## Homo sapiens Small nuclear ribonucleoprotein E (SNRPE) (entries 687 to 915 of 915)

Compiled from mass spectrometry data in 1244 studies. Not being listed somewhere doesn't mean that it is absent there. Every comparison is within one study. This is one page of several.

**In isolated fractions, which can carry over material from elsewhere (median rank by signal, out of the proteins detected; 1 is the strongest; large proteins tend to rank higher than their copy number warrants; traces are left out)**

- HEK293 cells, chromatin [rank 130 of 4500 (1 study)]
- HEK293 cells, exported nanoparticle-condensate complexes [rank 120 of 2500 (1 study)]
- MDA-MB-231 cells, nucleus [rank 160 of 4600 (1 study)]
- REH cells, nucleus [rank 110 of 1400 (1 study)]
- THP-1 cells, culture medium [rank 130 of 2000 (1 study)]
- U2OS cells, microtubule-enriched residue [rank 170 of 2800 (1 study)]
- HPDE6-C7 cells, cell-derived extracellular matrix [rank 76 of 570 (1 study)]
- HEK293F cells, cytoplasm [rank 250 of 5700 (1 study)]
- HEK293 cells, Sarkosyl-soluble fraction [rank 200 of 3300 (1 study)]
- iPSC-derived cardiac fibroblast matrix, decellularized extracellular matrix [rank 270 of 5700 (1 study)]
- BLaER1 cells, chromatin [rank 260 of 4800 (1 study)]
- iPSC-derived motor neurons, synaptosomes [rank 230 of 3300 (1 study)]
- frontal cortex, sarkosyl-insoluble fraction [rank 180 of 2100 (1 study)]
- U2OS cells, nucleus [rank 210 of 2300 (2 studies, 67 to 340)]
- naive pluripotent stem cells, chromatin [rank 320 of 5600 (1 study)]
- Jurkat cells, nucleus [rank 200 of 1900 (1 study)]
- AGS cells, extracellular vesicles [rank 180 of 1400 (1 study)]
- HEK293 cells, nucleoplasm [rank 280 of 3700 (2 studies, 110 to 460)]
- KBM-7 cells, chromatin [rank 270 of 3200 (1 study)]
- IMR-90 cells, insoluble fraction [rank 430 of 7300 (1 study)]
- mammary epithelial cells, ribosomes [rank 160 of 880 (1 study)]
- AGS cells, extracellular vesicles (Homo sapiens with Helicobacter pylori) [rank 220 of 1600 (1 study)]
- U2OS cells, chromatin [rank 330 of 3600 (2 studies, 77 to 580)]
- Huh7 cells, polysomes (Homo sapiens with Zika virus) [rank 170 of 960 (1 study)]
- liver, mitochondria [rank 120 of 480 (1 study)]
- HD-MB03 cells, nucleus [rank 260 of 2200 (1 study)]
- SU-DHL-5 cells, chromatin [rank 340 of 3400 (1 study)]
- endothelial cells, extracellular vesicles [rank 190 of 1100 (1 study)]
- virions (Zaire ebolavirus with Homo sapiens) [rank 330 of 3300 (1 study)]
- Huh7 cells, polysomes (Homo sapiens with Dengue virus) [rank 170 of 880 (1 study)]
- Jurkat cells, extracellular vesicles [rank 360 of 3600 (1 study)]
- Huh7 cells, polysomes [rank 200 of 990 (1 study)]
- BEAS-2B cells, cytoplasm [rank 380 of 3800 (1 study)]
- myeloma plasma cells, cell surface [rank 280 of 2000 (1 study)]
- iPSC-derived cardiomyocytes, culture medium [rank 270 of 1500 (1 study)]
- HEK293 cells, nucleus [rank 240 of 1200 (1 study)]
- OMM2.5 cells, extracellular vesicles [rank 280 of 1600 (1 study)]
- AMO-1 cells, cell surface [rank 420 of 3400 (1 study)]
- MM.1S cells, cell surface [rank 390 of 2900 (1 study)]
- engineered vascular tissue, soluble extract [rank 670 of 8100 (1 study)]
- Huh7 cells, polysomes (Homo sapiens with Poliovirus) [rank 240 of 990 (1 study)]
- HEK293F cells, sucrose cushion pellet [rank 340 of 2000 (1 study)]
- SH-SY5Y cells, cell surface [rank 370 of 2300 (1 study)]
- KG-1a cells, SMA-resistant membranes [rank 400 of 2700 (1 study)]
- retina, extracellular vesicles [rank 280 of 1300 (1 study)]
- HAP1 cells, nucleus [rank 410 of 2400 (1 study)]
- rhabdomyosarcoma cells, membranes [rank 590 of 4500 (1 study)]
- engineered vascular tissue, ECM-enriched extract (guanidine) [rank 790 of 7800 (1 study)]
- foreskin fibroblasts, cytoplasm [rank 680 of 5900 (1 study)]
- HEK293F cells, cytosol [rank 480 of 2900 (1 study)]
- 16HBE14o- cells, microvesicles [rank 560 of 3800 (1 study)]
- C91/PL cells, virions (Homo sapiens with Human T-lymphotropic virus 1) [rank 420 of 2100 (1 study)]
- kidney organoids, cellular fraction [rank 620 of 4100 (1 study)]
- AC16 cells, extracellular vesicles [rank 450 of 2000 (1 study)]
- Caco-2 cells, culture medium [rank 470 of 2100 (2 studies, 340 to 600)]
- Jurkat cells, SMA-resistant membranes [rank 410 of 1500 (1 study)]
- HCT116 cells, culture medium [rank 520 of 2400 (1 study)]
- pancreatic ductal adenocarcinoma cells, secretome [rank 600 of 3100 (1 study)]
- MDA-MB-231 cells, sheddome supernatant [rank 490 of 2100 (1 study)]
- kidney organoids, extracellular matrix [rank 650 of 3500 (1 study)]
- apoptotic bodies, extracellular vesicles [rank 520 of 2200 (1 study)]
- brain microvascular endothelial cells, extracellular vesicles [rank 600 of 2900 (1 study)]
- NGP cells, plasma membrane [rank 860 of 5500 (1 study)]
- fetal cortex cerebroids, cellular CHAPS-soluble fraction [rank 610 of 2700 (1 study)]
- SH-SY5Y cells, extracellular neuromelanin-like granules [rank 520 of 1900 (1 study)]
- MDA-MB-231 cells, membranes [rank 800 of 4300 (1 study)]
- LoVo cells, culture medium [rank 560 of 2100 (1 study)]
- PC-3 cells, membranes [rank 860 of 4600 (1 study)]
- RPE1 cells, chromatin [rank 900 of 4600 (1 study)]
- umbilical vein endothelial cells, mitochondria (Homo sapiens with Acinetobacter baumannii) [rank 680 of 2600 (1 study)]
- HEK293 cells, soluble fraction [rank 890 of 4300 (1 study)]
- fetal cortex cerebroids, soluble ECM fraction [rank 720 of 2800 (1 study)]
- HT-29 cells, culture medium [rank 640 of 2200 (1 study)]
- HEK293 cells, cytosol [rank 840 of 3500 (1 study)]
- SK-N-AS cells, plasma membrane [rank 940 of 4400 (1 study)]
- umbilical vein endothelial cells, mitochondria [rank 780 of 2900 (1 study)]
- SK-N-BE(2)-C cells, plasma membrane [rank 1000 of 4900 (1 study)]
- cerebral cortex, microvessels [rank 1100 of 6100 (1 study)]
- HCT116 cells, nucleus [rank 890 of 3500 (3 studies, 230 to 900)]
- myoblasts, membranes [rank 840 of 3000 (1 study)]
- IMR-90 cells, soluble fraction [rank 1300 of 7100 (1 study)]
- neuroblastoma xenograft, plasma membrane [rank 1000 of 4400 (1 study)]
- HCT116 cells, cytoplasm [rank 890 of 3200 (1 study)]
- 16HBE14o- cells, microvesicles (Homo sapiens with Mycobacteroides abscessus) [rank 1100 of 4500 (1 study)]
- SW480 cells, culture medium [rank 990 of 3700 (2 studies, 470 to 1500)]
- iPSC-derived astrocytes, extracellular vesicles (Homo sapiens with JC polyomavirus) [rank 990 of 3600 (1 study)]
- NB-EBC1 cells, plasma membrane [rank 1200 of 5000 (1 study)]
- angular gyrus, sarkosyl-insoluble fraction [rank 2000 of 7500 (1 study)]

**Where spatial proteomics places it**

- nucleus [U2OS cells, HEK293 cells, SGBS adipocytes, SGBS preadipocytes, iNeurons, HCT116 cells, CFBE41o- cells]

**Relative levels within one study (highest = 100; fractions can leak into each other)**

- EBV B lymphoblastoid cells cell surface 100, BV-173 cells cell surface 71, SEM cells cell surface 48, REH cells cell surface 45, down to BEL-1 cells cell surface 17
- U-937 cells 100, ME-1 cells 86, EOL-1 cells 72, UT-7 cells 71, down to Mono-Mac-6 cells 32
- A375 cells 100, RPMI-7951 cells 86, G-361 cells 62, SH-4 cells 56, down to SK-MEL-3 cells 50
- COR-L24 cells 100, KYSE-270 cells 66, SU.86.86 cells 63, TT cells 33
- MKN cells 100, NUGC cells 48
- Hep3B cells 100, HepG2 cells 94, HLF cells 92, Huh7 cells 88, down to SNU-387 cells 50
- K562 cells 100, SK-MEL-147 cells 70, A431 cells 64, Jurkat cells 58, down to SK-MEL-2 cells 43
- HPAC cells 100, SW1990 cells 28, Panc 10.05 cells 13, AsPC-1 cells 9, down to PANC-1 cells 5
- astrocytes membranes 100, GIN8 cells membranes 57, GIN28 cells membranes 46, GIN31 cells membranes 26
- PANC-1 cells 100, PANC-1 and stellate cell co-culture 90
- fractions of neural stem cells: nucleus 100, whole 38, cytosol 34
- fractions of MDA-MB-231 cells: large extracellular vesicles 100, small extracellular vesicles 85, blebbisomes 66, motile vesicles 38

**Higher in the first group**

- Entamoeba histolytica infection vs uninfected, in 3D intestinal tissue model of human colon: quantified only in infected (n=3)
- Alzheimer's disease vs age-matched controls, in angular gyrus of human brain, sarkosyl-insoluble fraction: 1.7× (n=44)
- ancestral SARS-CoV-2 (3 days) vs not infected, in human Calu-3 lung adenocarcinoma cells: 1.8× (n=3)
- Alzheimer's disease vs healthy control, in detergent-insoluble fraction of dorsolateral prefrontal cortex from human post-mortem brain: 2.3× (n=12)
- V8 protease (24 h) vs vehicle control, in culture medium of human HaCaT keratinocytes: 1.8× (n=5)
- MRPS27 knockout vs wild type, in human HEK293 cells: 1.8× (n=4)
- MG132 vs DMSO in cysteine-free medium, in human HEK293T cells: 2.1× (n=4)
- MLN4924 vs DMSO in cysteine-free medium, in human HEK293T cells: 1.7× (n=4)
- 25 µM mitragynine (24 h) vs DMSO vehicle, in human HT-29 colorectal adenocarcinoma cells: 2× (n=5)
- induced hepatocytes vs iPSCs, both control, in induced hepatocytes differentiated from human iPSCs in culture vs human induced pluripotent stem cells: 2.2× (n=5)
- JC polyomavirus infection (day 14) vs mock infection, in small extracellular vesicles from the supernatant of human iPSC-derived astrocytes: 2.6× (n=4)
- JC polyomavirus infection (day 21) vs mock infection, in small extracellular vesicles from the supernatant of human iPSC-derived astrocytes: 5.6× (n=4)
- JC polyomavirus infection (day 28) vs mock infection, in small extracellular vesicles from the supernatant of human iPSC-derived astrocytes: 4.8× (n=4)
- day 4 of differentiation vs day 0 iPSCs, in human Ff-I01 iPSCs differentiated into hepatocyte-like cells in 2D culture: 1.3× (n=2)
- day 7 of differentiation vs day 0 iPSCs, in human Ff-I01 iPSCs differentiated into hepatocyte-like cells in 2D culture: 1.9× (n=3)
- day 9 of differentiation vs day 0 iPSCs, in human Ff-I01 iPSCs differentiated into hepatocyte-like cells in 2D culture: 1.6× (n=3)
- hepatocellular carcinoma tumor vs adjacent non-tumor tissue, in liver tissue from patients with hepatocellular carcinoma: 1.6× (n=124)
- hepatocellular carcinoma tumor vs adjacent non-tumorous liver, in immune cell-depleted cell pellets (tumor, hepatocyte and stromal cells) from liver tissue of patients with hepatocellular carcinoma: 1.8× (n=29)
- MALAT1 knockdown vs negative control, in human LM3 hepatocellular carcinoma cells: quantified only in MALAT1 knockdown (n=3)
- co-culture with neural progenitor cells vs spheroids alone, in human MCF-7 breast cancer cells FACS-sorted from 3D spheroids: 1.4× (n=4)
- formalin-fixed paraffin-embedded vs fresh frozen preservation, in WHO grade I meningioma tumour tissue from patients: 5.4× (n=8)
- 10 nM crenolanib plus 50 nM HPI-1 vs DMSO control, in extracellular vesicles secreted by human MOLM-14 acute myeloid leukemia cells: 1.3× (n=3)
- PAR2 agonist AC 264613 (100 µM, 3 h) vs untreated, in neutrophil extracellular traps released by human blood neutrophils: 3.5× (n=3)
- acinar cell carcinoma vs normal, in formalin-fixed paraffin-embedded pancreas tissue from people: 2.8× (n=9)
- pancreatoblastoma vs normal, in formalin-fixed paraffin-embedded pancreas tissue from people: 3.3× (n=9)
- synovial sarcoma vs undifferentiated pleomorphic sarcoma, in formalin-fixed paraffin-embedded soft tissue sarcoma tumours from patients: 1.6× (n=8)
- MVA infection (4 h) vs mock-infected (4 h), in PMA-differentiated human THP-1 macrophages: 1.3× (n=2)
- MVA infection (12 h) vs mock-infected (12 h), in PMA-differentiated human THP-1 macrophages: 1.7× (n=2)
- MVA infection with cytosine arabinoside (12 h) vs mock-infected (12 h), in PMA-differentiated human THP-1 macrophages: 1.7× (n=2)
- heat-inactivated MVA (12 h) vs mock-infected (12 h), in PMA-differentiated human THP-1 macrophages: 1.4× (n=2)
- H2O2 (60 min) vs untreated, in chromatin fraction of human U2OS cells: 1.6× (n=4)
- reconditioning with whole blood vs decellularized, in tissue-engineered human veins: 1.4× (n=15)
- TA shRNA knockdown vs wild type (10 days), in human WaGa Merkel cell carcinoma cells: 1.7× (n=3)

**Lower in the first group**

- ITM2B knockdown vs control, in migrasomes purified from human 786-O renal carcinoma cells: 1.8× (n=3)
- dBET6-resistant vs parental, in human A1847 ovarian cancer cells: 1.8× (n=4)
- Barrett's esophagus vs normal esophagus, in esophageal biopsies from humans: 2× (n=5)
- HSV-1 infection 48 h vs 0 h, in human gingival fibroblasts cultured in vitro: 2× (n=3)
- testosterone, follistatin and myokine cocktail combined vs untreated, in human embryonic stem cell-derived skeletal muscle myotubes (GENEA016 line) differentiated in culture: 1.5× (n=3)
- follistatin vs untreated, in human embryonic stem cell-derived skeletal muscle myotubes (GENEA016 line) differentiated in culture: 1.5× (n=3)
- Ngn2-induced neurons (18 days) vs hiPSCs, in human hiPSC-derived Ngn2-induced neurons vs human hiPSCs: 4.1× (n=2)
- day 7 of neuronal induction vs undifferentiated iPSCs, in human iPSC-derived cells carrying doxycycline-inducible NGN2, cultured feeder-free: 1.7× (n=3)
- day 14 of neuronal induction vs undifferentiated iPSCs, in human iPSC-derived cells carrying doxycycline-inducible NGN2, cultured feeder-free: 2× (n=3)
- day 17 of differentiation vs day 0, in human induced pluripotent stem cells differentiated into keratinocytes in culture: 1.5× (n=5)
- day 10 of neuronal differentiation vs undifferentiated iPSCs, in human KOLF2.1J iPSCs differentiated into neurons in culture: 1.8× (n=5)
- day 14 of neuronal differentiation vs undifferentiated iPSCs, in human KOLF2.1J iPSCs differentiated into neurons in culture: 1.6× (n=5)
- day 21 of neuronal differentiation vs undifferentiated iPSCs, in human KOLF2.1J iPSCs differentiated into neurons in culture: 2.2× (n=5)
- day 28 of neuronal differentiation vs undifferentiated iPSCs, in human KOLF2.1J iPSCs differentiated into neurons in culture: 2.4× (n=5)
- day 1 vs day 0 of doxycycline-induced NGN3 differentiation, in human NGN3-inducible iPSC-derived neurons (NGN3m line) differentiated in culture: 3.9× (n=3)
- MYLIP knockdown vs non-targeting control, in lysosomes isolated by Lyso-IP from human K562 CRISPRi cells (total lysosomal extract): 1.4× (n=3)
- ATP6V1E1 knockdown vs non-targeting control, in lysosomes isolated by Lyso-IP from human K562 CRISPRi cells (total lysosomal extract): 1.6× (n=3)
- 10 nM R1881 vs ethanol vehicle, in human LNCaP cells grown in charcoal-stripped serum medium: 1.7× (n=3)
- day 15 of differentiation vs day 0, wild type, in human LUHMES cells differentiated towards neurons in culture: 1.6× (n=3)
- M1 macrophages vs monocytes, in monocyte-derived myeloid cells from healthy human blood donors vs monocytes from healthy human blood donors: 2.3× (n=3)
- palbociclib (7 days) vs DMSO, in serum-containing medium, in human MDA-MB-231 breast cancer cells: 1.9× (n=2)
- radioresistant vs parental (radiosensitive), in human MDA-MB-231 triple-negative breast cancer cells: 1.6× (n=3)
- wheldone (1 µM, 24 h) vs DMSO, in human OV231 ovarian cancer cells: 1.5× (n=3)
- wheldone (1 µM, 24 h) vs DMSO, in human OVCAR3 ovarian cancer cells: 1.5× (n=3)
- 5 uM brequinar (7 days) vs DMSO, in human PaTu-8902 pancreatic cancer cells: 1.5× (n=3)
- day 8 vs day 0 of neuronal induction, 2D culture, in human ReNcell neural stem cells differentiated into neurons: 1.7× (n=2)
- day 18 vs day 0 of neuronal induction, 2D culture, in human ReNcell neural stem cells differentiated into neurons: 1.9× (n=2)
- day 18 vs day 0 of neuronal induction, 3D culture, in human ReNcell neural stem cells differentiated into neurons: 1.6× (n=2)
- 10 µM TBBPS vs DMSO (4 days), in in vitro differentiated human SGBS adipocytes: 1.7× (n=4)
- MZ1-resistant vs parental, in human SUM159 breast cancer cells: 1.9× (n=4)
- Sertoli cell only syndrome vs obstructive azoospermia with normal spermatogenesis, in formalin-fixed paraffin-embedded testis biopsies from men with azoospermia: 2× (n=9)
- temozolomide for 6 days vs untreated, in human U251 glioblastoma cells under continuous temozolomide treatment: 2× (n=5)
- temozolomide for 13 days vs untreated, in human U251 glioblastoma cells under continuous temozolomide treatment: 2.2× (n=5)
- aging vs control, in human WI-38 fibroblast cells: 1.8×

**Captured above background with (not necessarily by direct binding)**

- HA-ATL3 pull-down vs HA tag alone, mock-infected, in anti-HA pull-downs from human A549 cells constitutively expressing HA-tagged proteins: 2.1× (n=4)
- IL-12alpha co-IP vs empty vector, both UV-irradiated, in co-immunoprecipitates from transfected human cells: 3.8× (n=3)
- IL-23alpha co-IP vs empty vector, both UV-irradiated, in co-immunoprecipitates from transfected human cells: 3.9× (n=3)
- NDUFAF5-HA pull-down vs mock, in anti-HA pull-downs from cultured human cells: quantified only in NDUFAF5-HA (n=5)
- DHX15 pull-down vs control IgG, in immunoprecipitates from cultured human cells carrying a control Renilla sgRNA: 12× (n=3)
- ATP5A pull-down vs mitochondrial-targeted control, empty vector, DMSO, in streptavidin pull-downs of mitochondrial fractions from human cultured cells expressing TurboID (BF) fusions: quantified only in ATP5A empty DMSO (n=3)
- SpCas9-Flag pull-down vs negative control pull-down, in anti-FLAG pull-downs from human DU145 cells: 2.2× (n=3)
- BirA*-FTO pull-down vs NLS-BirA*, in streptavidin BioID pull-downs from human HEK293 T-REx Flp-In cells: 2.4× (n=4)
- BirA-ADAR1 p150 vs BirA-GFP, both interferon alpha 2a treated, in BioID proximity-labeling pull-downs from human Flp-In T-REx 293 cells: quantified only in p150 IFN (n=3)
- BirA*-FLAG-HDLBP induced (doxycycline) vs uninduced, both with biotin, in streptavidin pull-downs of biotinylated proteins from human HEK293 Flp-In T-REx cells carrying BirA*-FLAG-HDLBP: quantified only in HDLBP BioID (n=2)
- SH-SZT2 pull-down (starved) vs SH-GFP pull-down, in anti-Strep pull-downs from human HEK293 Flp-In T-REx cells inducibly expressing SH-tagged bait: 7.9× (n=6)
- EYA4-APEX vs cytosolic APEX, in APEX proximity-labelling streptavidin pull-downs from human HEK293 cells expressing mu-opioid receptor: 7.8× (n=3)
- full-length RNPS1-TurboID vs NLS-TurboID control, in streptavidin pull-downs of biotinylated proteins from human HEK293 Flp-In T-REx cells expressing FLAG-TurboID constructs: 2.7× (n=4)
- alkyne probe ABP816 pull-down vs DMSO, in streptavidin pull-downs of probe-labelled HEK293 cell lysate: quantified only in Probe ABP816 (n=3)
- TTC33-EGFP pull-down vs non-tagged control, in anti-GFP pull-downs from human HEK293-derived cells: 2.1× (n=3)
- MBP-TTC33 pull-down vs empty-vector control, in pull-downs from human HEK293 cells: 5.5× (n=2)
- Halo-SAP25 1-200 pull-down vs Halo alone, in Halo-tag affinity purifications from transiently transfected human 293T cells: quantified only in SAP25 1-200 (n=2)
- StrepII-GIGYF2 pull-down with RNase A vs mock transfection beads, in StrepII pull-downs from human HEK293T cells: 9.6× (n=3)
- StrepII-GIGYF2 pull-down from spliceostatin A-treated cells vs mock transfection beads, in StrepII pull-downs from human HEK293T cells: 3.8× (n=3)
- BioID-Myc-EYA4 pull-down vs BioID-Myc alone, in streptavidin pull-downs of biotinylated proteins from human HEK293T cells expressing BioID-Myc constructs: 5× (n=4)
- GFP-SNRPD2 pull-down vs GFP alone, in anti-GFP pull-downs from human Hs578T breast cancer cells expressing GFP-tagged bait vs anti-GFP pull-downs from human Hs578T breast cancer cells expressing GFP: 32× (n=4)
- ATG7(2) pull-down vs empty vector pull-down, in anti-FLAG pull-downs from human Huh7 cells: quantified only in ATG7(2) bait (n=3)
- probe BG135 pull-down vs control beads, in streptavidin bead pull-downs from lysate of human INA-6 myeloma cells: 8.6× (n=3)
- anti-FUS IP vs anti-Flag control IP, wild-type, arsenite-stressed, in immunoprecipitates from human induced pluripotent stem cells: quantified only in WT arsenite FUS IP (n=3)
- anti-FUS IP vs anti-Flag control IP, FUS P525L mutant, arsenite-stressed, in immunoprecipitates from human induced pluripotent stem cells: 2.7× (n=3)
- PRPF6 pull-down vs no-antibody control, in immunoprecipitates from iPSC-derived human neural stem cells (day 15): quantified only in PRPF6 IP (n=4)
- SOX11 antibody pull-down vs IgG control, in anti-SOX11 or IgG co-immunoprecipitations from formaldehyde-crosslinked human JeKo-1 mantle cell lymphoma cells: 3.9× (n=3)
- ERα-Flag BAR without doxycycline vs with doxycycline (ERα-Flag silenced), in anti-Flag BAR pull-downs from human MCF7-Tet-Off cells with inducible ERα-Flag: 3.1× (n=3)
- ERα BAR vs no-primary-antibody control, in BAR pull-downs from human MCF7 cells: 3.4× (n=3)
- anti-ER pull-down vs rabbit IgG, both Nutlin-treated, in RIME pull-downs from human MCF7 cells: 2.4× (n=4)
- SRSF7-GFP pull-down vs GFP alone, both with DMSO-free untreated cells, in anti-GFP pull-downs from human MDA-MB-231 cells expressing SRSF7-GFP vs anti-GFP pull-downs from human MDA-MB-231 cells expressing GFP: 4.2× (n=4)
- surface biotinylation pull-down vs non-biotinylated control, in KMT2A-rearranged B-cell precursor acute lymphoblastic leukemia patient-derived xenograft cells isolated from spleens of NSG mice: quantified only in Biotinylated (n=11)
- APEX2-CCNF biotinylation with biotin-phenol vs without biotin-phenol, in streptavidin pull-downs from human SH-SY5Y cells stably expressing myc-APEX2-CCNF: quantified only in with biotin-phenol (n=3)
- CDK11 pull-down vs rabbit IgG, OTS964-treated cells, in pull-downs from nuclear and chromatin lysates of human THP-1 cells: quantified only in CDK11 OTS964 (n=3)
- HA-RPB3 pull-down vs untagged control pull-down, in anti-HA pull-downs of the chromatin fraction from human U2OS SPT6-AID cells: 2.2× (n=3)
- MCL1 pull-down vs control IgG, in control siRNA cells, in immunoprecipitates from human U2OS cells: 2.5× (n=3)

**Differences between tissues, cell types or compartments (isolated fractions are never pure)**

- embryonal carcinoma cells vs foreskin fibroblasts, in Homo sapiens: 2× higher (n=3)
- density fraction 4 (endo-lysosomal-enriched EVs) vs fraction 1 (plasma membrane-enriched EVs), in extracellular vesicles isolated by density gradient from postmortem brain tissue of individuals with Alzheimer's disease: 3.8× lower (n=8)
- density fraction 8 vs fraction 1, in extracellular vesicles isolated by density gradient from postmortem brain tissue of individuals with Alzheimer's disease: 2.3× lower (n=5)
- MAIT cells vs non-MAIT CD8+ T cells, in FACS-sorted T cell populations from peripheral blood of healthy adult volunteers: 2.2× higher (n=3)
- nucleus vs cytosol, resting cells, in Homo sapiens CD4+ T cells: 5.5× higher (n=3)
- nucleus vs cytoplasm in mock-infected cells, in Homo sapiens cultured cells: 14× higher (n=4)
- non-vesicular fraction vs small EVs, in conditioned medium of human DiFi colorectal cancer cells grown in a 3D hollow-fiber bioreactor: quantified only in Non-vesicular (n=4)
- embryonic stem cells vs foreskin fibroblasts, in Homo sapiens: 1.6× higher (n=3)
- epithelium overlying fibroblastic foci vs IPF alveoli, in laser-capture microdissected formalin-fixed lung tissue from humans: 1.6× higher (n=11)
- nuclear vs cytoplasmic fraction, mock-infected, in Homo sapiens foreskin fibroblasts: 7.1× higher (n=3)
- nuclear fraction vs cytoplasmic fraction, in Homo sapiens HEK293F cells: 6.4× higher (n=4)
- microsomes vs cell lysate, in human HEK293T cells expressing cleavable epitope-tagged SEC61b: 1.5× higher (n=3)
- Huh-7 Lunet hepatoma cells vs HEK293 cells, in Homo sapiens: 1.7× lower (n=4)
- neurites vs somata, wild-type ZNF804A, in Homo sapiens iPSC-derived cortical neurons: 3.1× lower (n=5)
- CD44-negative GLAST-negative oligodendrocyte-like cells vs CD44-positive GLAST-positive astrocyte-like cells, in sorted cells of the IDH1-mutant astrocytoma-derived line LGG275 after growth factor withdrawal: 1.5× higher (n=3)
- liver sinusoidal endothelial cells vs hepatocytes, in Homo sapiens: 3× higher (n=3)
- MoVes vs small EVs, in extracellular vesicles from human MDA-MB-231 breast cancer cells: 2.1× lower (n=3)
- nucleus vs whole cell input, in human neural stem cells: 2.7× higher (n=4)
- nucleus vs cytosol, in human neural stem cells: 2.9× higher (n=4)
- ductal organoids vs exocrine tissue, in Homo sapiens: quantified only in Ductal organoids (n=2)
- stroma vs tumor epithelium, in Homo sapiens: 2× lower (n=15)
- small extracellular vesicles vs cell lysate, in human SW480 colorectal cancer cells: quantified only in SW480 lysate (n=3)
- small membrane-bound remnants vs cell lysate, in human SW480 colorectal cancer cells: 3.9× lower (n=3)
- large extracellular vesicles vs cell lysate, in human SW620 colorectal cancer cells: 5.1× lower (n=3)
- whole adipose tissue vs stromal vascular fraction, in Homo sapiens: 3× lower (n=7)